== Rhizobium favelukesii oppA (Oligopeptide ABC transporter, substrate-binding protein) ==

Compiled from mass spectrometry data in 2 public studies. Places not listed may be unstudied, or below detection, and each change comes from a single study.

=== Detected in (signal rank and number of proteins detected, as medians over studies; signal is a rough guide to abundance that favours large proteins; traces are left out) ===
cultured cells; rank 160 of 3300 (1 study)

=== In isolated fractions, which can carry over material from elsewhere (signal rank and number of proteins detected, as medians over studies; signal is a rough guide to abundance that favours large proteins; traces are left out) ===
cultured cells, culture medium; rank 63 of 1000 (1 study)
cultured cells, cytosol; rank 84 of 1800 (1 study)